Title: Amuc_0254 Xylose isomerase domain protein TIM barrel, Akkermansia muciniphila

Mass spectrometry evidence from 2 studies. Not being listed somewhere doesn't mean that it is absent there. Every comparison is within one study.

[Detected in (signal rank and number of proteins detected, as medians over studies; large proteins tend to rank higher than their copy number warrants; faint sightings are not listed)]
• cultured cells | no. 820 of 1500 (1 study)

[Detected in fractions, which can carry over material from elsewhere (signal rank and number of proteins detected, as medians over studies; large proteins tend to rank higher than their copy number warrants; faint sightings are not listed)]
• cultured cells, extracellular vesicles | no. 140 of 1200 (1 study)

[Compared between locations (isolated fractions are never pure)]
• secreted fractions of Akkermansia muciniphila culture medium; extracellular vesicles vs EV-free supernatant: 3.8-fold higher (n=3)